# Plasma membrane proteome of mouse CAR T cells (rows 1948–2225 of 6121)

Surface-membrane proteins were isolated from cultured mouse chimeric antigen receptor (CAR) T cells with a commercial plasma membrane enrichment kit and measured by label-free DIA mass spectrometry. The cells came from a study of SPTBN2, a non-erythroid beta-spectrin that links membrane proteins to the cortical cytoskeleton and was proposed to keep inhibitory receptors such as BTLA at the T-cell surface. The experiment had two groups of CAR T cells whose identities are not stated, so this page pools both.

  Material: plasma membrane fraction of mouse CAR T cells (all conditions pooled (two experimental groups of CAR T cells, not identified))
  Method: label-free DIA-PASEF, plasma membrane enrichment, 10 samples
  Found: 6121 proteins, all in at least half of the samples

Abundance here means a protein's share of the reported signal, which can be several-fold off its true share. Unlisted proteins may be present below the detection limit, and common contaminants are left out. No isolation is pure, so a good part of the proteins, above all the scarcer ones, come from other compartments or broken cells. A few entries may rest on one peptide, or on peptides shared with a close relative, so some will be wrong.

1948. Otulin – Ubiquitin thioesterase otulin: 50 ppm, usual location: cytoplasm
1949. Tnpo3 – Transportin-3: 50 ppm, usual location: nucleus and cytoplasm
1950. Lypla2 – Acyl-protein thioesterase 2: 50 ppm, usual location: cytoplasm
1951. Tspan4 – Tetraspanin-4: 50 ppm, usual location: membrane
1952. Marcksl1 – MARCKS-related protein: 50 ppm, usual location: cytoplasm and cytoskeleton
1953. Lgals3bp – Galectin-3-binding protein: 50 ppm, usual location: secreted and extracellular space
1954. Psmc6 – 26S proteasome regulatory subunit 10B: 50 ppm, usual location: cytoplasm and nucleus
1955. Man1a1 – Mannosyl-oligosaccharide 1,2-alpha-mannosidase IA: 50 ppm, usual location: Golgi
1956. Procr – Endothelial protein C receptor: 50 ppm, usual location: membrane
1957. Hnrnpul1 – Heterogeneous nuclear ribonucleoprotein U-like protein 1: 50 ppm, usual location: nucleus
1958. Cnot1 – CCR4-NOT transcription complex subunit 1: 50 ppm, usual location: cytoplasm and p-body
1959. Acot6 – Acyl-coenzyme A thioesterase 6: 50 ppm, usual location: peroxisome
1960. Snu13 – NHP2-like protein 1: 50 ppm, usual location: nucleus and nucleolus
1961. Eomes – Eomesodermin homolog: 50 ppm, usual location: nucleus
1962. Cox20 – Cytochrome c oxidase assembly protein COX20, mitochondrial: 50 ppm, usual location: mitochondrion
1963. Tfam – Transcription factor A, mitochondrial: 50 ppm, usual location: mitochondrion and nucleus
1964. Sash3 – SAM and SH3 domain-containing protein 3: 50 ppm
1965. Nop58 – Nucleolar protein 58: 50 ppm, usual location: nucleus and nucleolus
1966. Ube2m – NEDD8-conjugating enzyme Ubc12: 50 ppm
1967. Brd9 – Bromodomain-containing protein 9: 50 ppm, seen in 9 of 10, usual location: nucleus
1968. Rnmt – mRNA cap guanine-N(7) methyltransferase: 50 ppm, usual location: nucleus
1969. Mrps15 – Small ribosomal subunit protein uS15m: 50 ppm, usual location: mitochondrion
1970. Flt3lg – Fms-related tyrosine kinase 3 ligand: 50 ppm, usual location: cell membrane and secreted
1971. Nipsnap1 – Protein NipSnap homolog 1: 50 ppm, usual location: mitochondrion
1972. Nubp2 – Cytosolic Fe-S cluster assembly factor NUBP2: 50 ppm, usual location: nucleus and cytoplasm
1973. Osbpl5 – Oxysterol-binding protein-related protein 5: 50 ppm, usual location: endoplasmic reticulum
1974. Tyk2 – Non-receptor tyrosine-protein kinase TYK2: 50 ppm
1975. Ptpn9 – Tyrosine-protein phosphatase non-receptor type 9: 50 ppm, usual location: cytoplasm
1976. Ctsw – Cathepsin W: 50 ppm, usual location: endoplasmic reticulum
1977. Pecr – Peroxisomal trans-2-enoyl-CoA reductase: 49 ppm, usual location: peroxisome
1978. Slc35f2 – Solute carrier family 35 member F2: 49 ppm, usual location: membrane
1979. Marveld2 – MARVEL domain-containing protein 2: 49 ppm, usual location: cell membrane and cell junction
1980. Rps15 – Small ribosomal subunit protein uS19: 49 ppm, usual location: cytoplasm
1981. Ntng2 – Netrin-G2: 49 ppm, usual location: cell membrane
1982. Psmd11 – 26S proteasome non-ATPase regulatory subunit 11: 49 ppm
1983. Acsl1 – Long-chain-fatty-acid--CoA ligase 1: 49 ppm, usual location: mitochondrion and peroxisome
1984. Tcof1 – Treacle protein: 49 ppm, usual location: nucleus and nucleolus
1985. Mrpl38 – Large ribosomal subunit protein mL38: 49 ppm, usual location: mitochondrion
1986. Ubr2 – E3 ubiquitin-protein ligase UBR2: 49 ppm, usual location: nucleus and chromosome
1987. Il1r2 – Interleukin-1 receptor type 2: 49 ppm, usual location: membrane and cell membrane
1988. Cdh17 – Cadherin-17: 49 ppm, usual location: cell membrane
1989. Aldh4a1 – Delta-1-pyrroline-5-carboxylate dehydrogenase, mitochondrial: 49 ppm, usual location: mitochondrion
1990. Sf3a3 – Splicing factor 3A subunit 3: 49 ppm, usual location: nucleus
1991. Atp6v1f – V-type proton ATPase subunit F: 49 ppm, usual location: cytoplasmic vesicle and secretory vesicle
1992. Edem1 – ER degradation-enhancing alpha-mannosidase-like protein 1: 49 ppm, usual location: endoplasmic reticulum
1993. Cdk2 – Cyclin-dependent kinase 2: 49 ppm, usual location: cytoplasm and cytoskeleton
1994. U2surp – U2 snRNP-associated SURP motif-containing protein: 49 ppm, usual location: nucleus
1995. Chchd4 – Mitochondrial intermembrane space import and assembly protein 40: 49 ppm, usual location: mitochondrion
1996. Nrros – Transforming growth factor beta activator LRRC33: 49 ppm, usual location: cell membrane and endoplasmic reticulum
1997. Psma5 – Proteasome subunit alpha type-5: 49 ppm, usual location: cytoplasm and nucleus
1998. Abracl – Costars family protein ABRACL: 49 ppm
1999. Ogfr – Opioid growth factor receptor: 49 ppm, usual location: cytoplasm and nucleus
2000. Wdr43 – WD repeat-containing protein 43: 49 ppm, usual location: nucleus and nucleolus
2001. Sars2 – Serine--tRNA ligase, mitochondrial: 49 ppm, usual location: mitochondrion
2002. Dpm1 – Dolichol-phosphate mannosyltransferase subunit 1: 49 ppm, usual location: endoplasmic reticulum
2003. Slc35g1 – Solute carrier family 35 member G1: 49 ppm, usual location: cell membrane and endoplasmic reticulum
2004. Vamp3 – Vesicle-associated membrane protein 3: 49 ppm, usual location: early endosome membrane and recycling endosome membrane
2005. Aldh3a2 – Aldehyde dehydrogenase family 3 member A2: 49 ppm, usual location: membrane and microsome membrane
2006. B4galt5 – Beta-1,4-galactosyltransferase 5: 49 ppm, usual location: Golgi
2007. Ppp1cc – Serine/threonine-protein phosphatase PP1-gamma catalytic subunit: 49 ppm, usual location: cytoplasm and nucleus
2008. Mapkapk3 – MAP kinase-activated protein kinase 3: 49 ppm, usual location: nucleus and cytoplasm
2009. Ankrd17 – Ankyrin repeat domain-containing protein 17: 48 ppm, usual location: cytoplasm and nucleus
2010. Lrch4 – Leucine-rich repeat and calponin homology domain-containing protein 4: 48 ppm, usual location: cell membrane
2011. Ubap2l – Ubiquitin-associated protein 2-like: 48 ppm, usual location: nucleus and chromosome
2012. Scd4 – Stearoyl-CoA desaturase 4: 48 ppm, usual location: endoplasmic reticulum and microsome membrane
2013. Serpinb6 – Serpin B6: 48 ppm, usual location: cytoplasm
2014. Prpsap1 – Phosphoribosyl pyrophosphate synthase-associated protein 1: 48 ppm
2015. Ctnnbl1 – Beta-catenin-like protein 1: 48 ppm, usual location: nucleus
2016. Tpt1 – Translationally-controlled tumor protein: 48 ppm, usual location: cytoplasm
2017. Atp5mk – ATP synthase F(0) complex subunit k, mitochondrial: 48 ppm, usual location: mitochondrion
2018. Ogt – UDP-N-acetylglucosamine--peptide N-acetylglucosaminyltransferase 110 kDa subunit: 48 ppm, usual location: cytoplasm and nucleus
2019. Coq3 – Ubiquinone biosynthesis O-methyltransferase, mitochondrial: 48 ppm, usual location: mitochondrion
2020. Psmd7 – 26S proteasome non-ATPase regulatory subunit 7: 48 ppm
2021. Gsdma2/Gsdma – Gasdermin-A2: 48 ppm, usual location: cytoplasm and perinuclear region
2022. Dennd11 – DENN domain-containing protein 11: 48 ppm
2023. Abhd16a – Phosphatidylserine lipase ABHD16A: 48 ppm, usual location: membrane
2024. Mfsd6 – Major facilitator superfamily domain-containing protein 6: 48 ppm, usual location: membrane
2025. Sdhc – Succinate dehydrogenase cytochrome b560 subunit, mitochondrial: 48 ppm, usual location: mitochondrion
2026. Parp14 – Protein mono-ADP-ribosyltransferase PARP14: 48 ppm, usual location: nucleus and cytoplasm
2027. Gatm – Glycine amidinotransferase, mitochondrial: 48 ppm, usual location: mitochondrion
2028. Ddx42 – ATP-dependent RNA helicase DDX42: 48 ppm, usual location: cytoplasm and nucleus
2029. Itsn2 – Intersectin-2: 48 ppm, usual location: cytoplasm
2030. Prpf3 – U4/U6 small nuclear ribonucleoprotein Prp3: 48 ppm, usual location: nucleus
2031. Vps25 – Vacuolar protein-sorting-associated protein 25: 48 ppm, usual location: cytoplasm and endosome membrane
2032. Psmd9 – 26S proteasome non-ATPase regulatory subunit 9: 48 ppm
2033. Cox7c – Cytochrome c oxidase subunit 7C, mitochondrial: 48 ppm, usual location: mitochondrion
2034. Mrps17 – Small ribosomal subunit protein uS17m: 48 ppm, usual location: mitochondrion
2035. Spag7 – Sperm-associated antigen 7: 48 ppm, usual location: nucleus
2036. Trappc3 – Trafficking protein particle complex subunit 3: 48 ppm, usual location: Golgi and endoplasmic reticulum
2037. Mrpl1 – Large ribosomal subunit protein uL1m: 48 ppm, usual location: mitochondrion
2038. Arpp19 – cAMP-regulated phosphoprotein 19: 48 ppm, usual location: cytoplasm
2039. Fam107b – Protein FAM107B: 48 ppm
2040. Trmt10c – tRNA methyltransferase 10 homolog C: 48 ppm, usual location: mitochondrion
2041. Nudt7 – Peroxisomal coenzyme A diphosphatase NUDT7: 48 ppm, usual location: peroxisome
2042. Aak1 – AP2-associated protein kinase 1: 48 ppm, usual location: cell membrane and membrane
2043. Bphl – Serine hydrolase BPHL: 48 ppm, usual location: mitochondrion
2044. Adrm1 – Proteasomal ubiquitin receptor ADRM1: 48 ppm, usual location: cytoplasm and nucleus
2045. Mtarc2 – Mitochondrial amidoxime reducing component 2: 48 ppm, usual location: mitochondrion and peroxisome
2046. Sh3glb1 – Endophilin-B1: 47 ppm, usual location: cytoplasm and Golgi
2047. Anapc2 – Anaphase-promoting complex subunit 2: 47 ppm
2048. Nup88 – Nuclear pore complex protein Nup88: 47 ppm, usual location: nucleus and nuclear pore complex
2049. Evl – Ena/VASP-like protein: 47 ppm, usual location: cytoplasm and cytoskeleton
2050. Ube2o – (E3-independent) E2 ubiquitin-conjugating enzyme UBE2O: 47 ppm, usual location: cytoplasm and nucleus
2051. Smap2 – Stromal membrane-associated protein 2: 47 ppm, usual location: cytoplasm
2052. Npc2 – NPC intracellular cholesterol transporter 2: 47 ppm, usual location: secreted and endoplasmic reticulum
2053. Pak3 – Serine/threonine-protein kinase PAK 3: 47 ppm, usual location: cytoplasm
2054. Gclm – Glutamate--cysteine ligase regulatory subunit: 47 ppm
2055. Rbmxl1 – RNA binding motif protein, X-linked-like-1: 47 ppm, usual location: nucleus
2056. Pqbp1 – Polyglutamine-binding protein 1: 47 ppm, usual location: nucleus and cytoplasmic granule
2057. L2hgdh – L-2-hydroxyglutarate dehydrogenase, mitochondrial: 47 ppm, usual location: mitochondrion
2058. Slc39a4 – Zinc transporter ZIP4: 47 ppm, usual location: cell membrane and recycling endosome membrane
2059. Eif2s3y – Eukaryotic translation initiation factor 2 subunit 3, Y-linked: 47 ppm
2060. P2ry12 – P2Y purinoceptor 12: 47 ppm, usual location: cell membrane
2061. Mrps21 – Small ribosomal subunit protein bS21m: 47 ppm, usual location: mitochondrion
2062. Sf3a1 – Splicing factor 3A subunit 1: 47 ppm, usual location: nucleus
2063. Slc28a2 – Sodium/nucleoside cotransporter 2: 47 ppm, usual location: membrane and apicolateral cell membrane
2064. Mrps26 – Small ribosomal subunit protein mS26: 47 ppm, usual location: mitochondrion
2065. Yipf5 – Protein YIPF5: 47 ppm, usual location: Golgi and cytoplasmic vesicle
2066. Sidt2 – SID1 transmembrane family member 2: 47 ppm, usual location: lysosome and cell membrane
2067. Wnk1 – Serine/threonine-protein kinase WNK1: 47 ppm, usual location: cytoplasm and nucleus
2068. Pdpr – Pyruvate dehydrogenase phosphatase regulatory subunit, mitochondrial: 47 ppm, usual location: mitochondrion
2069. Stat5a – Signal transducer and activator of transcription 5A: 47 ppm, usual location: cytoplasm and nucleus
2070. Dctn1 – Dynactin subunit 1: 47 ppm, usual location: cytoplasm and cytoskeleton
2071. Selenos – Selenoprotein S: 47 ppm, usual location: endoplasmic reticulum and cytoplasm
2072. Runx3 – Runt-related transcription factor 3: 47 ppm, usual location: nucleus and cytoplasm
2073. Myf6 – Myogenic factor 6: 47 ppm, seen in 9 of 10, usual location: nucleus
2074. Rhof – Rho-related GTP-binding protein RhoF: 47 ppm, usual location: cell membrane and cytoplasm
2075. Akna – Microtubule organization protein AKNA: 47 ppm, usual location: cytoplasm and cytoskeleton
2076. Kdm1a – Lysine-specific histone demethylase 1A: 47 ppm, usual location: nucleus and chromosome
2077. Mki67 – Proliferation marker protein Ki-67: 47 ppm, usual location: chromosome and nucleus
2078. Ctsb – Cathepsin B: 47 ppm, usual location: lysosome and melanosome
2079. Scd2 – Stearoyl-CoA desaturase 2: 47 ppm, usual location: endoplasmic reticulum and microsome membrane
2080. Prkd1 – Serine/threonine-protein kinase D1: 46 ppm, usual location: cytoplasm and cell membrane
2081. Plekha2 – Pleckstrin homology domain-containing family A member 2: 46 ppm, usual location: cytoplasm and cell membrane
2082. Rtcb – RNA-splicing ligase RtcB homolog: 46 ppm, usual location: nucleus and cytoplasm
2083. Polr1a – DNA-directed RNA polymerase I subunit RPA1: 46 ppm, usual location: nucleus and nucleolus
2084. Agk – Acylglycerol kinase, mitochondrial: 46 ppm, usual location: mitochondrion
2085. Ubtf – Nucleolar transcription factor 1: 46 ppm, usual location: nucleus and nucleolus
2086. Rfc5 – Replication factor C subunit 5: 46 ppm, usual location: nucleus
2087. Ethe1 – Persulfide dioxygenase ETHE1, mitochondrial: 46 ppm, usual location: cytoplasm and nucleus
2088. Tbcb – Tubulin-folding cofactor B: 46 ppm, usual location: cytoplasm and cytoskeleton
2089. Mrps5 – Small ribosomal subunit protein uS5m: 46 ppm, usual location: mitochondrion
2090. Ap3m1 – AP-3 complex subunit mu-1: 46 ppm, usual location: Golgi and cytoplasmic vesicle membrane
2091. Ube4b – Ubiquitin conjugation factor E4 B: 46 ppm, usual location: cytoplasm and nucleus
2092. Cyth4 – Cytohesin-4: 46 ppm, usual location: cell membrane
2093. Preb – Guanine nucleotide-exchange factor SEC12: 46 ppm, usual location: endoplasmic reticulum and nucleus
2094. Lin7c – Protein lin-7 homolog C: 46 ppm, usual location: cell membrane and basolateral cell membrane
2095. Rtn4ip1 – NAD(P)H oxidoreductase RTN4IP1, mitochondrial: 46 ppm, usual location: mitochondrion
2096. Sppl2b – Signal peptide peptidase-like 2B: 46 ppm, usual location: cell membrane and Golgi
2097. Abhd12 – Lysophosphatidylserine lipase ABHD12: 46 ppm, usual location: endoplasmic reticulum and mitochondrion
2098. Stx17 – Syntaxin-17: 46 ppm, usual location: endoplasmic reticulum and smooth endoplasmic reticulum membrane
2099. Pilrb – Paired immunoglobulin-like type 2 receptor beta: 46 ppm, usual location: membrane
2100. Ndufaf1 – Complex I intermediate-associated protein 30, mitochondrial: 46 ppm, usual location: mitochondrion
2101. Rpl5 – Large ribosomal subunit protein uL18: 46 ppm, usual location: cytoplasm and nucleus
2102. Ndufs2 – NADH dehydrogenase [ubiquinone] iron-sulfur protein 2, mitochondrial: 46 ppm, usual location: mitochondrion
2103. Agpat4 – 1-acyl-sn-glycerol-3-phosphate acyltransferase delta: 46 ppm, usual location: endoplasmic reticulum
2104. Zwilch – Protein zwilch homolog: 46 ppm, usual location: chromosome and centromere
2105. Atp6v1d – V-type proton ATPase subunit D: 46 ppm, usual location: membrane and cytoplasmic vesicle
2106. Tomm34 – Mitochondrial import receptor subunit TOM34: 46 ppm, usual location: cytoplasm and mitochondrion
2107. Blvra – Biliverdin reductase A: 46 ppm, usual location: cytoplasm and cytosol
2108. Crmp1 – Dihydropyrimidinase-related protein 1: 46 ppm, usual location: cytoplasm and cytoskeleton
2109. Ddrgk1 – DDRGK domain-containing protein 1: 46 ppm, usual location: endoplasmic reticulum
2110. Chd4 – Chromodomain-helicase-DNA-binding protein 4: 46 ppm, usual location: nucleus and cytoplasm
2111. Erlec1 – Endoplasmic reticulum lectin 1: 45 ppm, usual location: endoplasmic reticulum
2112. Cul4b – Cullin-4B: 45 ppm, usual location: cytoplasm and nucleus
2113. Psma2 – Proteasome subunit alpha type-2: 45 ppm, usual location: cytoplasm and nucleus
2114. Gde1 – Glycerophosphodiester phosphodiesterase 1: 45 ppm, usual location: cell membrane and cytoplasmic vesicle membrane
2115. Cept1 – Choline/ethanolaminephosphotransferase 1: 45 ppm, usual location: endoplasmic reticulum and nucleus
2116. Cd1d1 – Antigen-presenting glycoprotein CD1d1: 45 ppm, usual location: cell membrane and endosome membrane
2117. Sgpl1 – Sphingosine-1-phosphate lyase 1: 45 ppm, usual location: endoplasmic reticulum
2118. Eif2s2 – Eukaryotic translation initiation factor 2 subunit 2: 45 ppm, usual location: cytoplasm and cytosol
2119. Rpl35a – Large ribosomal subunit protein eL33: 45 ppm, usual location: cytoplasm
2120. Fibp – Acidic fibroblast growth factor intracellular-binding protein: 45 ppm, usual location: nucleus and endomembrane system
2121. Trip13 – Pachytene checkpoint protein 2 homolog: 45 ppm
2122. Dnm2 – Dynamin-2: 45 ppm, usual location: cytoplasm and cytoskeleton
2123. Pcnp – PEST proteolytic signal-containing nuclear protein: 45 ppm, usual location: nucleus
2124. Dlg1 – Disks large homolog 1: 45 ppm, usual location: cell membrane and basolateral cell membrane
2125. Rbm25 – RNA-binding protein 25: 45 ppm, usual location: nucleus and cytoplasm
2126. Qrich1 – Transcriptional regulator QRICH1: 45 ppm, usual location: nucleus and cytoplasm
2127. Pdzd8 – PDZ domain-containing protein 8: 45 ppm, usual location: endoplasmic reticulum
2128. Kpna4 – Importin subunit alpha-3: 45 ppm, usual location: cytoplasm and nucleus
2129. Dock9 – Dedicator of cytokinesis protein 9: 45 ppm, usual location: endomembrane system
2130. Tor1aip2 – Torsin-1A-interacting protein 2: 45 ppm, usual location: endoplasmic reticulum and nucleus
2131. Nadk2 – NAD kinase 2, mitochondrial: 45 ppm, usual location: mitochondrion
2132. Gbp6 – Guanylate-binding protein 6: 45 ppm, usual location: cytoplasmic vesicle
2133. Tgoln1 – Trans-Golgi network integral membrane protein 1: 45 ppm, usual location: cell membrane and Golgi
2134. Sec23ip – SEC23-interacting protein: 45 ppm, usual location: cytoplasmic vesicle and copii-coated vesicle membrane
2135. Gnpat – Dihydroxyacetone phosphate acyltransferase: 45 ppm, usual location: peroxisome
2136. Lyz1 – Lysozyme C-1: 45 ppm, usual location: secreted
2137. Sh3gl1 – Endophilin-A2: 44 ppm, usual location: cytoplasm and early endosome membrane
2138. Tcea1 – Transcription elongation factor A protein 1: 44 ppm, usual location: nucleus
2139. Isca1 – Iron-sulfur cluster assembly 1 homolog, mitochondrial: 44 ppm, usual location: mitochondrion
2140. Txndc15 – Thioredoxin domain-containing protein 15: 44 ppm, usual location: cell projection and cilium membrane
2141. Slc38a2 – Sodium-coupled neutral amino acid symporter 2: 44 ppm, usual location: cell membrane
2142. Cmc1 – COX assembly mitochondrial protein homolog: 44 ppm, usual location: mitochondrion
2143. Ppox – Protoporphyrinogen oxidase: 44 ppm, usual location: mitochondrion
2144. Dnaaf5 – Dynein axonemal assembly factor 5: 44 ppm, usual location: cytoplasm and cytoplasmic granule
2145. Myo1e – Unconventional myosin-Ie: 44 ppm, usual location: cytoplasm and cell junction
2146. Piezo1 – Piezo-type mechanosensitive ion channel component 1: 44 ppm, usual location: endoplasmic reticulum and cell membrane
2147. Sntb2 – Beta-2-syntrophin: 44 ppm, usual location: membrane and cytoplasmic vesicle
2148. Srsf9 – Serine/arginine-rich splicing factor 9: 44 ppm, usual location: nucleus
2149. Hspa14 – Heat shock 70 kDa protein 14: 44 ppm, usual location: cytoplasm and cytosol
2150. Ampd2 – AMP deaminase 2: 44 ppm
2151. Mrps2 – Small ribosomal subunit protein uS2m: 44 ppm, usual location: mitochondrion
2152. Farsb – Phenylalanine--tRNA ligase beta subunit: 44 ppm, usual location: cytoplasm
2153. Flot2 – Flotillin-2: 44 ppm, usual location: cell membrane and membrane
2154. Ufc1 – Ubiquitin-fold modifier-conjugating enzyme 1: 44 ppm
2155. Yars1 – Tyrosine--tRNA ligase, cytoplasmic: 44 ppm, usual location: cytoplasm and nucleus
2156. Hint1 – Adenosine 5'-monophosphoramidase HINT1: 44 ppm, usual location: cytoplasm and nucleus
2157. Smu1 – WD40 repeat-containing protein SMU1: 44 ppm, usual location: cytoplasm and nucleus
2158. Poglut2 – Protein O-glucosyltransferase 2: 44 ppm, usual location: endoplasmic reticulum
2159. Cstf2 – Cleavage stimulation factor subunit 2: 44 ppm, usual location: nucleus
2160. Cisd2 – CDGSH iron-sulfur domain-containing protein 2: 44 ppm, usual location: endoplasmic reticulum and mitochondrion
2161. Ewsr1 – RNA-binding protein EWS: 44 ppm, usual location: nucleus and cytoplasm
2162. Slc16a6 – Monocarboxylate transporter 7: 44 ppm, usual location: basolateral cell membrane
2163. Csnk1g1 – Casein kinase I isoform gamma-1: 44 ppm, usual location: cytoplasm
2164. Nt5dc1 – 5'-nucleotidase domain-containing protein 1: 44 ppm
2165. Rnpep – Aminopeptidase B: 44 ppm, usual location: secreted
2166. Mars2 – Methionine--tRNA ligase, mitochondrial: 44 ppm, usual location: mitochondrion
2167. Prpsap2 – Phosphoribosyl pyrophosphate synthase-associated protein 2: 44 ppm
2168. Atp9b – Probable phospholipid-transporting ATPase IIB: 44 ppm, usual location: Golgi
2169. mt-Co3 – Cytochrome c oxidase subunit 3: 44 ppm, usual location: mitochondrion
2170. Cwc15 – Spliceosome-associated protein CWC15 homolog: 44 ppm, usual location: nucleus
2171. Aprt – Adenine phosphoribosyltransferase: 44 ppm, usual location: cytoplasm
2172. Tyro3 – Tyrosine-protein kinase receptor TYRO3: 44 ppm, usual location: cell membrane
2173. Dock11 – Dedicator of cytokinesis protein 11: 44 ppm
2174. Rasa3 – Ras GTPase-activating protein 3: 44 ppm
2175. Art4 – Ecto-ADP-ribosyltransferase 4: 44 ppm, usual location: membrane and cell membrane
2176. Sarnp – SAP domain-containing ribonucleoprotein: 44 ppm, usual location: nucleus
2177. Dstn – Destrin: 44 ppm
2178. Lars2 – Probable leucine--tRNA ligase, mitochondrial: 44 ppm, usual location: mitochondrion
2179. REFSEQ:XP_585019: 44 ppm
2180. Mgme1 – Mitochondrial genome maintenance exonuclease 1: 44 ppm, usual location: mitochondrion
2181. Pdlim2 – PDZ and LIM domain protein 2: 44 ppm, usual location: cytoplasm and cytoskeleton
2182. Usp14 – Ubiquitin carboxyl-terminal hydrolase 14: 44 ppm, usual location: cytoplasm and cell membrane
2183. Ehd3 – EH domain-containing protein 3: 44 ppm, usual location: recycling endosome membrane and cell membrane
2184. Ccar2 – Cell cycle and apoptosis regulator protein 2: 44 ppm, usual location: nucleus and cytoplasm
2185. Fkbp1a – Peptidyl-prolyl cis-trans isomerase FKBP1A: 43 ppm, usual location: cytoplasm and cytosol
2186. Clcn5 – H(+)/Cl(-) exchange transporter 5: 43 ppm, usual location: Golgi and endosome membrane
2187. Ccnd3 – G1/S-specific cyclin-D3: 43 ppm, usual location: nucleus and cytoplasm
2188. Tacc1 – Transforming acidic coiled-coil-containing protein 1: 43 ppm, usual location: cytoplasm and nucleus
2189. Rad23b – UV excision repair protein RAD23 homolog B: 43 ppm, usual location: nucleus and cytoplasm
2190. Myd88 – Myeloid differentiation primary response protein MyD88: 43 ppm, usual location: cytoplasm and nucleus
2191. Chtf18 – Chromosome transmission fidelity protein 18 homolog: 43 ppm, usual location: nucleus
2192. Sae1 – SUMO-activating enzyme subunit 1: 43 ppm, usual location: nucleus
2193. Hebp1 – Heme-binding protein 1: 43 ppm, usual location: cytoplasm
2194. Xdh – Xanthine dehydrogenase/oxidase: 43 ppm, usual location: cytoplasm and peroxisome
2195. Slc29a2 – Equilibrative nucleoside transporter 2: 43 ppm, usual location: apical cell membrane and basolateral cell membrane
2196. Hspa1l – Heat shock 70 kDa protein 1-like: 43 ppm
2197. Tmem19 – Transmembrane protein 19: 43 ppm, usual location: membrane
2198. Abcc5 – ATP-binding cassette sub-family C member 5: 43 ppm, usual location: basolateral cell membrane and Golgi
2199. Sec23b – Protein transport protein Sec23B: 43 ppm, usual location: cytoplasmic vesicle and copii-coated vesicle membrane
2200. Afg3l1 – Mitochondrial inner membrane m-AAA protease component AFG3L1: 43 ppm, usual location: mitochondrion
2201. Gxylt1 – Glucoside xylosyltransferase 1: 43 ppm, usual location: membrane
2202. Lrch3 – DISP complex protein LRCH3: 43 ppm, usual location: cytoplasm
2203. Cdk4 – Cyclin-dependent kinase 4: 43 ppm, usual location: cytoplasm and nucleus
2204. Lrrc40 – Leucine-rich repeat-containing protein 40: 43 ppm
2205. Add1 – Alpha-adducin: 43 ppm, usual location: cytoplasm and cytoskeleton
2206. Tbcd – Tubulin-specific chaperone D: 43 ppm, usual location: cell junction and tight junction
2207. Cdc34 – Ubiquitin-conjugating enzyme E2 R1: 42 ppm, usual location: cytoplasm and nucleus
2208. Hexb – Beta-hexosaminidase subunit beta: 42 ppm, usual location: lysosome and cytoplasmic vesicle
2209. Fignl1 – Fidgetin-like protein 1: 42 ppm, usual location: nucleus and cytoplasm
2210. Aip – AH receptor-interacting protein: 42 ppm, usual location: cytoplasm
2211. Larp4b – La-related protein 4B: 42 ppm, usual location: cytoplasm and cytosol
2212. Edc4 – Enhancer of mRNA-decapping protein 4: 42 ppm, usual location: cytoplasm and p-body
2213. Cdk11b – Cyclin-dependent kinase 11B: 42 ppm
2214. Las1l – Ribosomal biogenesis protein LAS1L: 42 ppm, usual location: nucleus and nucleolus
2215. Prrc1 – Protein PRRC1: 42 ppm, usual location: Golgi and cytoplasm
2216. Kiaa0319l – Dyslexia-associated protein KIAA0319-like protein: 42 ppm, usual location: cytoplasmic granule membrane and Golgi
2217. Sdcbp – Syntenin-1: 42 ppm, usual location: cell junction and focal adhesion
2218. Scamp2 – Secretory carrier-associated membrane protein 2: 42 ppm, usual location: Golgi and recycling endosome membrane
2219. Nrn1 – Neuritin: 42 ppm, usual location: cell membrane and synapse
2220. Nudt5 – ADP-sugar pyrophosphatase: 42 ppm, usual location: nucleus
2221. Hmox1 – Heme oxygenase 1: 42 ppm, usual location: endoplasmic reticulum
2222. Dda1 – DET1- and DDB1-associated protein 1: 42 ppm
2223. Auh – Methylglutaconyl-CoA hydratase, mitochondrial: 42 ppm, usual location: mitochondrion
2224. Atp8b2 – Phospholipid-transporting ATPase ID: 42 ppm, usual location: cell membrane and endoplasmic reticulum
2225. Myh11 – Myosin-11: 42 ppm, usual location: melanosome and cytoplasm